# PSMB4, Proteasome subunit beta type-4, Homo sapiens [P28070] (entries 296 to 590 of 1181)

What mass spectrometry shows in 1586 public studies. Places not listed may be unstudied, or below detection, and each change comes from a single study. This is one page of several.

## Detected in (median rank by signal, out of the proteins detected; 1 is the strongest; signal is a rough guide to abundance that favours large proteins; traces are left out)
hTERT RPE-1 cells; no. 950 of 7100 (3 studies, 800 to 1900)
LS174T cells; no. 770 of 4700 (2 studies, 670 to 870)
coronary artery endothelial cells; no. 700 of 3900 (4 studies, 530 to 890)
epidermis; no. 490 of 1900 (3 studies, 310 to 1200)
honeycomb cyst airway; no. 670 of 3500 (1 study)
HLE-B3 cells; no. 770 of 4600 (1 study)
BLM cells; no. 1000 of 7700 (1 study)
gingival crevicular fluid (Homo sapiens with microbial community); no. 570 of 2500 (1 study)
astrocytes; no. 720 of 4000 (3 studies, 630 to 1200)
bone marrow; no. 710 of 3800 (2 studies, 500 to 920)
lymph node; no. 520 of 2000 (1 study)
right ventricle myocardium; no. 590 of 2600 (1 study)
gastric tumor stroma; no. 450 of 1500 (1 study)
germinal vesicle oocytes; no. 890 of 6000 (1 study)
Panc 10.05 cells; no. 860 of 5500 (1 study)
IMR-32 cells; no. 650 of 3200 (1 study)
myocardium; no. 620 of 2800 (1 study)
SW620 cells; no. 830 of 5000 (6 studies, 630 to 1900)
A549 cells; no. 920 of 6200 (31 studies, middle half 690 to 1200)
MKL-1 cells (Homo sapiens with Merkel cell polyomavirus); no. 730 of 3900 (1 study)
pericytes; no. 940 of 6500 (1 study)
THP-1 cells (Homo sapiens with Semliki Forest virus); no. 820 of 4900 (1 study)
KGN cells; no. 750 of 4100 (3 studies, 490 to 970)
gastric tumor tissue; no. 450 of 1500 (1 study)
pancreatic duct-like organoids; no. 850 of 5200 (2 studies, 620 to 1100)
embryo; no. 410 of 1200 (1 study)
skeletal muscle organoids; no. 360 of 920 (1 study)
DLD-1 cells; no. 770 of 4200 (8 studies, middle half 680 to 840)
keratinocytes; no. 750 of 4100 (6 studies, 610 to 1400)
liver metastasis; no. 990 of 7000 (1 study)
mitral valve; no. 640 of 3000 (1 study)
OE33 cells; no. 800 of 4600 (2 studies, 510 to 1100)
Huh7 cells (Homo sapiens with Dengue virus); no. 510 of 1800 (1 study)
LS1034 cells; no. 1100 of 7900 (1 study)
SH-SY5Y cells; no. 1000 of 7100 (15 studies, middle half 750 to 1600)
OCI-AML2 cells; no. 860 of 5200 (2 studies, 460 to 1300)
thyroid gland; no. 750 of 4000 (3 studies, 470 to 1000)
WPMY-1 cells; no. 660 of 3100 (1 study)
monocytes; no. 640 of 2900 (4 studies, 340 to 1100)
synovial fibroblasts; no. 760 of 4100 (2 studies, 490 to 1000)
WaGa cells (Homo sapiens with Merkel cell polyomavirus); no. 770 of 4200 (1 study)
skin fibroblasts; no. 780 of 4300 (8 studies, middle half 580 to 2300)
U251 cells; no. 880 of 5400 (3 studies, 760 to 910)
CaOV3 cells; no. 850 of 5000 (1 study)
cortical plate; no. 610 of 2600 (1 study)
neural progenitor cells; no. 970 of 6500 (4 studies, 630 to 2100)
U-87 MG cells; no. 860 of 5200 (4 studies, 410 to 1400)
stem cell-derived islets; no. 820 of 4700 (1 study)
colon; no. 790 of 4300 (9 studies, middle half 760 to 960)
T47D cells; no. 790 of 4300 (8 studies, middle half 670 to 1100)
tear fluid and conjunctival cells; no. 400 of 1100 (1 study)
SUIT-2 cells; no. 580 of 2300 (2 studies, 500 to 650)
SCC-25 cells; no. 690 of 3300 (1 study)
JSQ-3 cells; no. 690 of 3300 (1 study)
LM3 cells; no. 880 of 5300 (1 study)
brain; no. 830 of 4700 (5 studies, 550 to 1400)
BT12 cells; no. 590 of 2400 (1 study)
reticulocytes; no. 410 of 1200 (1 study)
gingival crevicular fluid; no. 360 of 880 (1 study)
LUHMES cells; no. 830 of 4700 (2 studies, 650 to 1000)
fibroblasts; no. 920 of 5700 (6 studies, 600 to 3000)
temporal cortex; no. 890 of 5300 (1 study)
THP-1 macrophages; no. 770 of 4000 (10 studies, middle half 600 to 1000)
foreskin fibroblasts; no. 670 of 3000 (3 studies, 600 to 4500)
CuFi-5 cells; no. 740 of 3700 (1 study)
RD cells; no. 1100 of 7700 (2 studies, 740 to 1400)
Huh7 cells; no. 1000 of 6900 (13 studies, middle half 730 to 1200)
exocrine pancreas; no. 940 of 5800 (2 studies, 790 to 1100)
tumor-associated macrophages; no. 840 of 4700 (2 studies, 550 to 1100)
iPSC-derived microglia; no. 850 of 4800 (4 studies, 680 to 910)
exocrine pancreas parenchyma; no. 610 of 2500 (1 study)
GAMG cells; no. 1000 of 7000 (2 studies, 870 to 1200)
UMRC-2 cells; no. 610 of 2400 (1 study)
SW480 cells; no. 1000 of 6500 (9 studies, middle half 700 to 1600)
amniotic fluid cells; no. 640 of 2700 (1 study)
urothelial tumor cells; no. 760 of 3700 (1 study)
H9 embryonic stem cells; no. 840 of 4600 (1 study)
skull; no. 810 of 4200 (2 studies, 440 to 1200)
HPB-ALL cells; no. 710 of 3200 (1 study)
skin dermal-epidermal junction; no. 380 of 920 (1 study)
Expi293F cells; no. 730 of 3400 (1 study)
pancreas; no. 840 of 4500 (5 studies, 560 to 1200)
skin mast cells; no. 670 of 2900 (1 study)
SW48 cells; no. 720 of 3400 (1 study)
SUM159PT cells; no. 930 of 5600 (6 studies, 290 to 2900)
intervertebral disc; no. 470 of 1400 (1 study)
esophagus; no. 730 of 3400 (5 studies, 640 to 1600)
SK-MEL-28 cells; no. 1000 of 7000 (2 studies, 810 to 1300)
tumor pericytes; no. 940 of 5600 (1 study)
JHOC-5 cells; no. 1000 of 6900 (2 studies, 530 to 1600)
brainstem; no. 800 of 4000 (1 study)
NCI-H1650 cells; no. 730 of 3300 (1 study)
HPNE cells; no. 890 of 4900 (1 study)
adipose tissue mast cells; no. 690 of 3000 (1 study)
H441 cells; no. 1100 of 7600 (3 studies, 1000 to 1600)
acute myeloid leukemia cells; no. 830 of 4300 (1 study)
KBM-7 cells; no. 1100 of 7500 (1 study)
liver; no. 870 of 4700 (20 studies, middle half 720 to 1100)
thymus; no. 700 of 3100 (1 study)
dental pulp; no. 380 of 870 (1 study)
vagina (microbial community with Homo sapiens); no. 290 of 520 (1 study)
bronchial epithelial cells; no. 780 of 3700 (3 studies, 760 to 1200)
oral squamous cell carcinoma tissue; no. 530 of 1700 (1 study)
follicular fluid; no. 400 of 980 (1 study)
endometrial stromal cells; no. 460 of 1300 (1 study)
SQ20B cells; no. 730 of 3200 (1 study)
pancreatic tumor; no. 920 of 5100 (4 studies, 690 to 2100)
right atrial appendage; no. 810 of 3900 (1 study)
HPDE cells; no. 650 of 2500 (1 study)
N/TERT keratinocytes; no. 890 of 4700 (1 study)
iPSC-derived astrocytes; no. 1100 of 6900 (3 studies, 690 to 2300)
meibomian gland carcinoma cells; no. 800 of 3800 (1 study)
patient-derived glioblastoma cells; no. 830 of 4100 (1 study)
epidermal keratinocytes; no. 710 of 2900 (3 studies, 330 to 810)
NB1 cells; no. 1200 of 8300 (2 studies, 740 to 1600)
H292 cells; no. 540 of 1700 (1 study)
CD34+ hematopoietic stem/progenitor cells; no. 1100 of 7000 (1 study)
bone marrow stromal stem cells; no. 800 of 3700 (1 study)
HFF-1 cells (Homo sapiens with Monkeypox virus); no. 730 of 3000 (1 study)
wound fluid; no. 360 of 750 (1 study)
CD4+CCR6+ T cells; no. 940 of 5000 (1 study)
MDA-MB-231 cells; no. 860 of 4100 (39 studies, middle half 520 to 1000)
naive pluripotent stem cells; no. 870 of 4300 (1 study)
A549 cells (Homo sapiens with Severe acute respiratory syndrome coronavirus 2); no. 850 of 4100 (4 studies, 640 to 3400)
BT-474 cells; no. 1000 of 5800 (4 studies, 420 to 1900)
HCT116 cells; no. 970 of 5300 (33 studies, middle half 770 to 1100)
BT40 cells; no. 910 of 4600 (1 study)
Capan-2 cells; no. 660 of 2400 (3 studies, 530 to 1000)
MNT-1 cells; no. 1000 of 5800 (2 studies, 590 to 1400)
subcutaneous adipose tissue; no. 740 of 3100 (4 studies, 340 to 1000)
MelJuSo cells; no. 950 of 5000 (2 studies, 810 to 1100)
CFPAC-1 cells; no. 630 of 2200 (2 studies, 540 to 710)
Ewing sarcoma xenograft tumors (Homo sapiens with Mus musculus); no. 1000 of 5600 (1 study)
microglia; no. 1100 of 7200 (1 study)
prostate; no. 680 of 2500 (3 studies, 600 to 910)
monocyte-derived dendritic cells; no. 620 of 2100 (1 study)
valve interstitial cells; no. 1200 of 7600 (1 study)
glomeruli; no. 830 of 3800 (2 studies, 710 to 960)
iPS cells; no. 830 of 3800 (4 studies, 700 to 1200)
T24 cells; no. 740 of 3000 (3 studies, 200 to 1200)
urinary bladder; no. 910 of 4600 (1 study)
kidney organoids; no. 840 of 3800 (2 studies, 810 to 860)
RT-112 cells; no. 680 of 2600 (2 studies, 100 to 1300)
H1792 cells; no. 730 of 2900 (1 study)
breast tumor; no. 820 of 3700 (8 studies, middle half 650 to 1200)
iPSC-derived cardiomyocytes; no. 920 of 4600 (8 studies, middle half 560 to 1200)
MCF10A cells; no. 790 of 3400 (11 studies, middle half 520 to 1100)
colorectal tumor; no. 860 of 4000 (5 studies, 780 to 1900)
SK-N-BE(2) cells (Homo sapiens with Human alphaherpesvirus 3); no. 1000 of 5600 (1 study)
interventricular septum; no. 1000 of 5400 (1 study)
ocular surface; no. 540 of 1600 (1 study)
skull bone marrow; no. 900 of 4300 (1 study)
JeKo-1 cells; no. 1000 of 5500 (1 study)
circulating osteoprogenitor cells; no. 730 of 2900 (1 study)
melanoma tumor; no. 710 of 2700 (1 study)
inner limiting membrane; no. 350 of 670 (1 study)
bronchial epithelial cells (Homo sapiens with Severe acute respiratory syndrome-related coronavirus); no. 1000 of 5400 (1 study)
iPSC-derived macrophages; no. 920 of 4500 (4 studies, 870 to 1600)
HFE cells; no. 560 of 1700 (1 study)
NALM-6 cells; no. 1200 of 8100 (1 study)
RPE1 cells; no. 760 of 3000 (5 studies, 650 to 820)
THP-1 cells (Homo sapiens with Mycobacterium marinum); no. 760 of 3100 (1 study)
peripheral blood leukocytes; no. 880 of 4100 (1 study)
AsPC-1 cells; no. 880 of 4000 (3 studies, 610 to 960)
cartilage chondrocytes; no. 770 of 3100 (1 study)
trophectoderm stem cells; no. 760 of 3000 (1 study)
aortic smooth muscle cells; no. 1000 of 5300 (1 study)
UPMD2 cells; no. 780 of 3200 (1 study)
tonsil; no. 830 of 3600 (2 studies, 800 to 860)
bronchial epithelial cells (Homo sapiens with Severe acute respiratory syndrome coronavirus 2); no. 1000 of 5400 (1 study)
substantia nigra; no. 970 of 4800 (3 studies, 770 to 2800)
SNU-475 cells; no. 450 of 1000 (1 study)
cardiac fibroblasts; no. 790 of 3200 (2 studies, 660 to 920)
bone marrow mesenchymal stem cells; no. 880 of 4000 (3 studies, 340 to 1700)
retina; no. 890 of 4100 (2 studies, 690 to 1100)
HT-29 cells; no. 1200 of 7100 (6 studies, 770 to 4300)
VCaP cells; no. 1100 of 6300 (2 studies, 620 to 1600)
NT2-D1 cells; no. 970 of 4800 (1 study)
BEAS-2B cells; no. 700 of 2500 (3 studies, 500 to 1700)
monocytes (Homo sapiens with Zika virus); no. 750 of 2800 (1 study)
placenta; no. 560 of 1600 (3 studies, 400 to 1000)
U2OS cells; no. 1000 of 5200 (18 studies, middle half 550 to 1300)
heart; no. 740 of 2800 (5 studies, 520 to 1000)
Huh7 cells (Homo sapiens with SARS coronavirus); no. 1100 of 6500 (1 study)
adipocytes; no. 860 of 3700 (2 studies, 670 to 1100)
type 1 skeletal muscle fibers; no. 610 of 1900 (1 study)
activated CD4+ T cells; no. 830 of 3400 (1 study)
cardiac organoids; no. 1000 of 5200 (2 studies, 810 to 1200)
adrenal gland; no. 1100 of 6300 (3 studies, 520 to 1700)
WM-266-4 cells; no. 700 of 2500 (1 study)
uterine fluid; no. 700 of 2400 (1 study)
SUP-T1 cells; no. 740 of 2700 (2 studies, 490 to 980)
ReN-derived astrocytes; no. 680 of 2300 (1 study)
Caki-1 cells; no. 670 of 2200 (3 studies, 640 to 1000)
HPAF-II cells; no. 740 of 2700 (3 studies, 650 to 800)
RPTEC/TERT1 cells; no. 820 of 3300 (2 studies, 690 to 960)
MO3.13 cells; no. 640 of 2000 (3 studies, 120 to 780)
skin; no. 710 of 2400 (12 studies, middle half 600 to 740)
OMM2.3 cells; no. 820 of 3300 (1 study)
Caki-2 cells; no. 650 of 2100 (2 studies, 420 to 890)
Hs68 cells; no. 490 of 1200 (1 study)
ALL-SIL cells; no. 820 of 3300 (1 study)
lung; no. 800 of 3100 (9 studies, middle half 740 to 870)
neural stem cell spheroids; no. 740 of 2600 (1 study)
lentoid bodies; no. 1300 of 8700 (1 study)
telencephalic organoids; no. 1100 of 5900 (1 study)
BT-20 cells; no. 1100 of 6000 (2 studies, 270 to 2000)
NCI-H292 cells; no. 650 of 2000 (1 study)
cortical organoids; no. 1000 of 4800 (5 studies, 590 to 1700)
Hs 766T cells; no. 710 of 2400 (2 studies, 680 to 740)
hepatocytes; no. 860 of 3500 (7 studies, 540 to 1100)
intervertebral disc (Homo sapiens with Mycobacterium tuberculosis); no. 540 of 1400 (1 study)
induced regulatory T cells; no. 860 of 3500 (1 study)
LOUCY cells; no. 880 of 3600 (1 study)
OKF6/TERT1 cells; no. 940 of 4100 (1 study)
surgical drain fluid; no. 600 of 1700 (1 study)
bile duct; no. 990 of 4600 (1 study)
skeletal muscle myotubes; no. 850 of 3400 (2 studies, 800 to 900)
lung airway cells; no. 560 of 1500 (1 study)
neutrophils; no. 810 of 3100 (4 studies, 660 to 1000)
SUIT-2.028 cells; no. 610 of 1700 (1 study)
fibroblasts (Homo sapiens with human cytomegalovirus); no. 1200 of 6600 (1 study)
gastric cancer cell lines; no. 1300 of 7500 (1 study)
saliva; no. 410 of 770 (5 studies, 290 to 660)
platelets; no. 880 of 3500 (5 studies, 330 to 1300)
A549 cells (Homo sapiens with Influenza B virus); no. 1100 of 5300 (1 study)
sweat; no. 450 of 920 (2 studies)
KG-1a cells; no. 1100 of 6000 (1 study)
AGS cells; no. 1100 of 5300 (3 studies, 860 to 1600)
U937 cells; no. 1100 of 5400 (6 studies, 580 to 2300)
spinal cord; no. 430 of 820 (1 study)
kidney cortex; no. 830 of 3100 (3 studies, 580 to 1500)
HPAC cells; no. 730 of 2400 (3 studies, 660 to 920)
22Rv1 cells; no. 1100 of 5100 (9 studies, middle half 1000 to 1300)
pancreatic cancer cells; no. 1200 of 6300 (3 studies, 410 to 1700)
iPSC-derived podocytes; no. 870 of 3400 (1 study)
stem cell-derived cardiomyocyte aggregates; no. 940 of 4000 (1 study)
P12-ICHIKAWA cells; no. 870 of 3300 (1 study)
ACHN cells; no. 890 of 3400 (1 study)
WI-38 cells; no. 760 of 2500 (1 study)
A549 cells (Homo sapiens with Human adenovirus C serotype 5); no. 1100 of 5600 (1 study)
HSB-2 cells; no. 880 of 3300 (1 study)
cerebellar white matter; no. 460 of 890 (1 study)
mural thrombus; no. 640 of 1700 (1 study)
BeWo b30 cells; no. 970 of 4000 (1 study)
type 2 skeletal muscle fibers; no. 660 of 1900 (1 study)
amnion; no. 700 of 2100 (1 study)
ovarian carcinoma; no. 1000 of 4400 (1 study)
blood neutrophils; no. 950 of 3800 (9 studies, middle half 440 to 990)
nasal secretions; no. 570 of 1400 (1 study)
pericytes (Homo sapiens with Human immunodeficiency virus 1 with Severe acute respiratory syndrome coronavirus 2); no. 1200 of 6500 (1 study)
left ventricle; no. 1100 of 5000 (5 studies, 720 to 1600)
meningioma; no. 720 of 2100 (1 study)
subplate; no. 440 of 830 (1 study)
duodenum; no. 600 of 1500 (1 study)
amygdala; no. 640 of 1700 (1 study)
C1R cells; no. 740 of 2200 (1 study)
AMO-1 cells; no. 980 of 3900 (2 studies, 560 to 1400)
MM.1S cells; no. 1200 of 5600 (8 studies, middle half 900 to 1600)
mesangial cells; no. 1300 of 6800 (1 study)
trophoblast stem cells; no. 1100 of 5200 (2 studies, 690 to 1600)
KG-1 cells; no. 1200 of 6000 (1 study)
ARPE-19 cells; no. 1300 of 6600 (2 studies, 500 to 2000)
cerebellar cortex; no. 440 of 790 (1 study)
SIG-M5 cells; no. 1200 of 5800 (1 study)
cancer-associated fibroblasts; no. 1300 of 6700 (2 studies, 940 to 1600)
oral squamous cell carcinoma; no. 1100 of 4600 (1 study)
pericytes (Homo sapiens with Severe acute respiratory syndrome coronavirus 2); no. 1300 of 6500 (1 study)
SK-N-SH cells (Homo sapiens with Severe acute respiratory syndrome coronavirus 2); no. 1100 of 4600 (1 study)
dermal interstitial fluid; no. 570 of 1300 (1 study)
internal thoracic artery endothelial cells; no. 870 of 3000 (1 study)
peripheral blood mononuclear cells; no. 1200 of 5900 (5 studies, 210 to 2700)
peripheral blood AML blasts; no. 1200 of 5500 (1 study)
epiretinal membrane; no. 540 of 1200 (1 study)
left atrium; no. 1200 of 5300 (1 study)
KARPAS-45 cells; no. 930 of 3400 (1 study)
DKFZ-BT66 cells; no. 1200 of 5700 (1 study)
B-ALL cells; no. 680 of 1800 (1 study)
mature scar; no. 600 of 1400 (1 study)
myoblasts (Homo sapiens with Zika virus); no. 920 of 3300 (1 study)
HFFF-TERT fibroblasts (Homo sapiens with human cytomegalovirus); no. 1200 of 5800 (1 study)
thrombus; no. 680 of 1800 (2 studies, 490 to 860)
lateral ganglionic eminence; no. 450 of 770 (1 study)
MDA-MB-231-LM2 cells; no. 1200 of 5600 (1 study)
lung alveoli; no. 660 of 1700 (1 study)
urothelial tumoroids; no. 1000 of 3800 (1 study)
umbilical cord blood; no. 760 of 2200 (1 study)
Mono-Mac-6 cells; no. 1300 of 6000 (1 study)
HSMM-C3 cells; no. 1000 of 4100 (1 study)
H4 cells; no. 1200 of 5100 (1 study)
glioblastoma; no. 980 of 3600 (7 studies, 570 to 1200)
olfactory bulb; no. 900 of 3000 (2 studies, 700 to 1100)
lymphoblastoid cells; no. 980 of 3600 (2 studies, 860 to 1100)
SD-1 cells; no. 1200 of 5700 (1 study)
temporal artery; no. 1100 of 4200 (1 study)